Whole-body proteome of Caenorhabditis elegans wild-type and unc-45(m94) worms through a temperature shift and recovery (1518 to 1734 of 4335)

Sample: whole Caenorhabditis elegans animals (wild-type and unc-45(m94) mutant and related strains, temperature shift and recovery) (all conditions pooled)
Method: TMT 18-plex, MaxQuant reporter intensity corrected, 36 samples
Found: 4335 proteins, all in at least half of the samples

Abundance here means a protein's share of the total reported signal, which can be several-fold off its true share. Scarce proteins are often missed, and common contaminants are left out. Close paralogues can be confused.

CELE_F08F3.4 (L-threonine 3-dehydrogenase, mitochondrial): 110 ppm; rsp-6 (Probable splicing factor, arginine/serine-rich 6): 110 ppm; swsn-6 (Actin-related protein 4): 110 ppm; CELE_F20D6.11 (Rieske domain-containing protein): 110 ppm; cox-4 (Cytochrome c oxidase subunit 4): 110 ppm; gldi-11 (SURF6 homolog gldi-11): 110 ppm; CELE_R04B5.5 (Sorbitol dehydrogenase): 110 ppm; zyx-1 (Zyxin): 110 ppm; csn-6 (COP9 signalosome complex subunit 6): 110 ppm; ndub-2 (Probable NADH dehydrogenase [ubiquinone] 1 beta subcomplex subunit 2, mitochondrial): 110 ppm; F45G2.8 (Mitochondrial import inner membrane translocase subunit tim-16): 110 ppm; pro-1 (Pre-rRNA-processing protein pro-1): 110 ppm; CELE_Y105C5A.8 (DUF19 domain-containing protein): 110 ppm; CELE_ZK829.7 (Enoyl reductase (ER) domain-containing protein): 110 ppm; mppb-1 (Mitochondrial-processing peptidase subunit beta): 110 ppm.
spp-3 (Saposin B-type domain-containing protein): 110 ppm; metl-17 (Methyltransferase-like protein 17, mitochondrial): 110 ppm; clk-1 (NADPH-dependent 3-demethoxyubiquinone 3-hydroxylase, mitochondrial): 110 ppm; CELE_F29B9.11 (Cytochrome c oxidase polypeptide VIIc): 110 ppm; ufd-3 (Ubiquitin fusion degradation protein 3 homolog): 110 ppm; pcp-3 (Peptidase S28): 110 ppm; dhod-1 (Dihydroorotate dehydrogenase (quinone), mitochondrial): 110 ppm; pqn-70 (Prion-like-(Q/N-rich)-domain-bearing protein): 110 ppm; cec-5 (Chromo domain-containing protein): 110 ppm; dnj-10 (DnaJ homolog dnj-10): 110 ppm; CELE_Y57A10A.27 (Armadillo repeat-containing protein 4): 110 ppm; fahd-1 (Oxaloacetate tautomerase fahd-1, mitochondrial): 110 ppm; R151.8A (R151.8A protein): 110 ppm; F36G3.2 (Uncharacterized protein F36G3.2): 110 ppm; marb-1 (Isochorismatase domain-containing protein 1): 110 ppm.
aipl-1 (Anaphase-promoting complex subunit 4-like WD40 domain-containing protein): 110 ppm; snrp-40.1 (U5 small nuclear ribonucleoprotein 40 kDa protein): 110 ppm; dis-3 (Probable exosome complex exonuclease RRP44): 110 ppm; sec-61.b (Protein transport protein Sec61 subunit beta): 110 ppm; CELE_Y46E12BL.2 (Ribosomal RNA-processing protein 12-like conserved domain-containing protein): 110 ppm; nspg-14 (DUF19 domain-containing protein): 110 ppm; mrpl-11 (Large ribosomal subunit protein uL11m): 110 ppm; acs-1 (Medium-chain acyl-CoA ligase ACSF2, mitochondrial): 110 ppm; cyn-15 (peptidylprolyl isomerase): 110 ppm; dohh-1 (Deoxyhypusine hydroxylase): 110 ppm; C16C10.4 (Probable histone deacetylase complex subunit SAP18): 110 ppm; mrg-1 (Mortality factor related protein 1): 110 ppm; uso-1 (Uso1_p115_head domain-containing protein): 110 ppm; cah-3 (Putative carbonic anhydrase 3): 110 ppm; tomm-20 (Mitochondrial import receptor subunit TOM20 homolog): 110 ppm.
CELE_Y54G11A.17 (L51_S25_CI-B8 domain-containing protein): 110 ppm; 2O16 (2O16): 110 ppm; dhs-11 ((3R)-3-hydroxyacyl-CoA dehydrogenase): 110 ppm; vha-19 (V-type proton ATPase subunit S1): 110 ppm; CELE_K08D12.3 (CCHC-type domain-containing protein): 110 ppm; hint-3 (Adenosine 5'-monophosphoramidase HINT3): 110 ppm; deps-1 (P-granule-associated protein deps-1): 100 ppm; npp-6 (NUP160 middle TPR domain-containing protein): 100 ppm; F09E5.8 (Pyridoxal phosphate homeostasis protein): 100 ppm; cogc-6 (Conserved oligomeric Golgi complex subunit 6): 100 ppm; hpo-19 (NADH-cytochrome b5 reductase): 100 ppm; CELE_F01F1.15 (DUF3456 domain-containing protein): 100 ppm; dhs-14 (DeHydrogenases, Short chain): 100 ppm; emb-5 (Suppressor of Ty 6 homolog): 100 ppm; rpc-2 (DNA-directed RNA polymerase): 100 ppm.
vha-20 (Vacuolar H ATPase): 100 ppm; CELE_T16G1.6 (CHK kinase-like domain-containing protein): 100 ppm; CELE_W04C9.4 (Uncharacterized protein): 100 ppm; nola-3 (Putative H/ACA ribonucleoprotein complex subunit 3): 100 ppm; CELE_F25B4.8 (CENP-V/GFA domain-containing protein): 100 ppm; plrg-1 (Pleiotropic regulator 1): 100 ppm; CELE_W04G3.5 (Ribose-phosphate pyrophosphokinase N-terminal domain-containing protein): 100 ppm; csn-4 (COP9 signalosome complex subunit 4): 100 ppm; tbb-6 (Tubulin beta chain): 100 ppm; csn-1 (COP9 signalosome complex subunit 1): 100 ppm; unc-115 (Actin-binding lim zn-finger protein limatin involved in axon guidance): 100 ppm; ufl-1 (E3 UFM1-protein ligase 1 homolog): 100 ppm; ddi-1 (Protein DDI1 homolog 1): 100 ppm; rsu-1 (Ras suppressor protein 1): 100 ppm; spt-5 (Transcription elongation factor SPT5): 100 ppm.
CELE_T06E6.1 (WD repeat-containing protein 74): 100 ppm; CELE_F36A2.7 (Cytochrome c oxidase subunit 4): 100 ppm; rnp-3 (RRM domain-containing protein): 100 ppm; mpk-1 (Mitogen-activated protein kinase mpk-1): 100 ppm; K07E1.1 (Probable inactive acireductone dioxygenase 2): 100 ppm; CELE_K10C3.5 (Elongation factor-like 1): 100 ppm; snr-1 (Small nuclear ribonucleoprotein Sm D3): 100 ppm; fcp-1 (RNA polymerase II subunit A C-terminal domain phosphatase): 100 ppm; tmed-3 (GOLD domain-containing protein): 100 ppm; cls-2 (TOG domain-containing protein): 100 ppm; uba-2 (SUMO-activating enzyme subunit uba-2): 100 ppm; F54A3.5 (MICOS complex subunit Mic10): 100 ppm; C14H10.2 (JAKMIP_CC3 domain-containing protein): 100 ppm; xrn-1 (5-3 exoribonuclease 1): 100 ppm; asns-2 (Asparagine synthetase [glutamine-hydrolyzing]): 100 ppm.
C08B11.9 (Uncharacterized protein C08B11.9): 100 ppm; glb-1 (Globin-like protein): 100 ppm; snx-1 (PX domain-containing protein): 100 ppm; C33F10.14 (Protein HTATIP2): 100 ppm; rnr-2 (Ribonucleoside-diphosphate reductase small chain): 100 ppm; lys-1 (Lysozyme-like protein 1): 100 ppm; acdh-11 (Acyl-CoA dehydrogenase family member 11): 100 ppm; C24H12.4 (RNA helicase): 99 ppm; hgrs-1 (Hepatocyte growth factor-regulated tyrosine kinase substrate): 99 ppm; ddb-1 (DNA damage-binding protein 1): 99 ppm; F33H2.3 (Acidic leucine-rich nuclear phosphoprotein 32-related protein 1): 99 ppm; nos-3 (Nanos-type domain-containing protein): 99 ppm; bre-1 (GDP-mannose 4,6 dehydratase 1): 99 ppm; oig-2 (Ig-like domain-containing protein): 99 ppm; ndua-13 (NADH dehydrogenase [ubiquinone] 1 alpha subcomplex subunit 13): 99 ppm.
gpdh-3 (Probable glycerol-3-phosphate dehydrogenase, mitochondrial): 99 ppm; ifo-1 (Intermediate Filament Organize): 99 ppm; CELE_T22B3.3 (Major sperm protein): 98 ppm; ile-1 (ERGIC-53-like protein): 98 ppm; CELE_F28C6.8 (Phosphatidylglycerophosphatase and protein-tyrosine phosphatase 1): 98 ppm; sars-2 (serine--tRNA ligase): 98 ppm; C02B10.4 (RRM domain-containing protein): 98 ppm; nono-1 (RRM domain-containing protein): 98 ppm; rsp-5 (Probable splicing factor, arginine/serine-rich 5): 98 ppm; tbg-1 (Tubulin gamma chain): 98 ppm; CELE_F53H4.2 (DUF19 domain-containing protein): 98 ppm; mrpl-12 (Mitochondrial Ribosomal Protein, Large): 98 ppm; CELE_F49D11.10 (WD_REPEATS_REGION domain-containing protein): 98 ppm; kdp-1 (KASH (Klarsicht/ANC-1/Syne Homology) Domain Protein): 97 ppm; mrps-30 (Mitochondrial Ribosomal Protein, Small): 97 ppm.
CELE_F45D11.15 (B30.2/SPRY domain-containing protein): 97 ppm; dif-1 (Protein dif-1): 97 ppm; sart-3 (Spliceosome associated factor 3, U4/U6 recycling protein): 97 ppm; O61217 (Purine nucleoside phosphorylase): 97 ppm; let-418 (Protein let-418): 97 ppm; R05D3.9/R05D3.10 (Uncharacterized protein R05D3.9): 97 ppm; rsks-1 (Ribosomal protein S6 kinase beta): 97 ppm; mrpl-41 (Large ribosomal subunit protein mL41): 97 ppm; szy-2 (Protein phosphatase inhibitor 2): 96 ppm; mrps-9 (Small ribosomal subunit protein uS9m): 96 ppm; kin-1 (cAMP-dependent protein kinase catalytic subunit): 96 ppm; ttr-36 (Transthyretin-like family protein): 96 ppm; crld-1 (Protein disulfide isomerase crld-1): 96 ppm; cht-3 (Chitinase-like protein C25A8.4): 96 ppm; Q9U3I7 (Uridine kinase): 96 ppm.
mrpl-47 (Large ribosomal subunit protein uL29m): 96 ppm; mrps-6 (Small ribosomal subunit protein bS6m): 96 ppm; tnt-3 (TropoNin T): 96 ppm; mrps-17 (Small ribosomal subunit protein uS17m): 96 ppm; CELE_Y47G6A.21 (DeHydrogenases, Short chain): 96 ppm; CELE_Y105E8A.11 (BolA-like protein 3): 95 ppm; krr-1 (KRR1 small subunit processome component): 95 ppm; tax-6 (Serine/threonine-protein phosphatase 2B catalytic subunit): 95 ppm; B0280.9 (U3 small nucleolar RNA-associated protein 18 homolog): 95 ppm; CELE_F25E2.2 (Abnormal cell migration protein 18-like fibronectin type I domain-containing protein): 95 ppm; mrpl-9 (Large ribosomal subunit protein bL9m): 95 ppm; CELE_H23N18.5 (Venom protein): 95 ppm; CELE_Y116A8C.27 (ATP synthase mitochondrial F1 complex assembly factor 2): 95 ppm; plk-1 (Serine/threonine-protein kinase plk-1): 94 ppm; nas-11 (Zinc metalloproteinase nas-11): 94 ppm.
ndab-1 (Acyl carrier protein): 94 ppm; CELE_F49E2.2 (SH3 domain-containing protein): 94 ppm; ncam-1 (NCAM (Neural cell adhesion molecule) homolog): 94 ppm; pptr-1 (Serine/threonine-protein phosphatase 2A regulatory subunit pptr-1): 94 ppm; clec-63 (C-type LECtin): 94 ppm; mcm-2 (DNA helicase): 94 ppm; CELE_Y38F2AR.12 (5-oxoprolinase): 94 ppm; nft-1 (Nitrilase and fragile histidine triad fusion protein NitFhit): 94 ppm; cnp-2 (Calcineurin-interacting protein 2): 94 ppm; fnta-1 (Protein farnesyltransferase/geranylgeranyltransferase type-1 subunit alpha): 93 ppm; mrpl-24 (Large ribosomal subunit protein uL24m): 93 ppm; spig-1 (Secreted protein): 93 ppm; fecl-1 (FErroChelatase-Like): 93 ppm; ubxn-1 (UBX domain-containing protein 1): 93 ppm; C32E8.9 (Ethylmalonyl-CoA decarboxylase): 93 ppm.
CELE_F25H2.4 (MPN domain-containing protein): 93 ppm; idhg-2 (Isocitrate dehydrogenase): 93 ppm; ncap-1 (NECAP PHear domain-containing protein): 92 ppm; mrpl-38 (Large ribosomal subunit protein mL38): 92 ppm; C26B9.3 (Uncharacterized protein): 92 ppm; gpx-5 (Glutathione peroxidase): 92 ppm; sds-22 (Protein phosphatase 1 regulatory subunit SDS22 homolog): 92 ppm; cul-1 (Cullin-1): 92 ppm; zfr-1 (DZF domain-containing protein): 92 ppm; cisd-3.1 (Iron-binding zinc finger CDGSH type domain-containing protein): 92 ppm; mrps-15 (Small ribosomal subunit protein uS15m): 92 ppm; pph-5 (Serine/threonine-protein phosphatase 5): 91 ppm; wah-1 (Pyr_redox_2 domain-containing protein): 91 ppm; dyci-1 (WD_REPEATS_REGION domain-containing protein): 91 ppm; tag-72 (mRNA cap guanine-N(7) methyltransferase): 91 ppm.
hil-4 (Histone H1.4): 91 ppm; ani-1 (Anillin-like protein 1): 91 ppm; atg-3 (Autophagy-related protein 3): 91 ppm; mtss-1 (Single-stranded DNA-binding protein, mitochondrial): 91 ppm; txdc-17 (Thioredoxin domain-containing protein 17): 91 ppm; grd-14 (GRounDhog (Hedgehog-like family)): 91 ppm; mrps-35 (Small ribosomal subunit protein mS35 mitochondrial conserved domain-containing protein): 90 ppm; srlf-7 (SXP/RAL-2 family protein Ani s 5-like cation-binding domain-containing protein): 90 ppm; lmtr-5 (Late endosomal/lysosomal adaptor and MAPK and MTOR activator 5): 90 ppm; lim-9 (LIM zinc-binding domain-containing protein): 90 ppm; CELE_R10H10.3 (CUB domain-containing protein): 90 ppm; clpp-1 (ATP-dependent Clp protease proteolytic subunit 1, mitochondrial): 90 ppm; hcp-1 (HoloCentric chromosome binding Protein): 90 ppm; nspc-1 (Nematode Specific Peptide family, group C): 90 ppm; lsm-4 (Probable U6 snRNA-associated Sm-like protein LSm4): 90 ppm.
ife-2 (Eukaryotic translation initiation factor 4E-2): 90 ppm; argn-1 (Arginase): 90 ppm; npp-1 (Nucleoporin Nup54 alpha-helical domain-containing protein): 90 ppm; npp-23 (WD_REPEATS_REGION domain-containing protein): 90 ppm; tomm-70 (Mitochondrial import receptor subunit tomm-70): 90 ppm; clec-1 (C-type lectin domain-containing protein): 90 ppm; oxy-5 (Uncharacterized protein): 89 ppm; hum-5 (Myosin IA): 89 ppm; cle-1 (CLE-1C protein): 89 ppm; ain-2 (ALG-1): 89 ppm; nath-10 (RNA cytidine acetyltransferase): 89 ppm; rsp-8 (RRM domain-containing protein): 89 ppm; CELE_F33H2.6 (Regulator of microtubule dynamics protein 1): 89 ppm; T23D8.3 (Protein LTV1 homolog): 89 ppm; F40F8.1 (UMP-CMP kinase 2): 88 ppm.
iscu-1 (NIF system FeS cluster assembly NifU N-terminal domain-containing protein): 88 ppm; T01D1.4 (Probable inactive acireductone dioxygenase 1): 88 ppm; gut-2 (U6 snRNA-associated Sm-like protein LSm2): 88 ppm; CELE_T02H6.1 (WD_REPEATS_REGION domain-containing protein): 88 ppm; mtr-4 (mRNA transport homolog 4): 88 ppm; CELE_T24A6.20 (YitH/HolE acetyltransferase (GNAT) domain-containing protein): 88 ppm; CELE_K11D12.7 (BPTI/Kunitz inhibitor domain-containing protein): 88 ppm.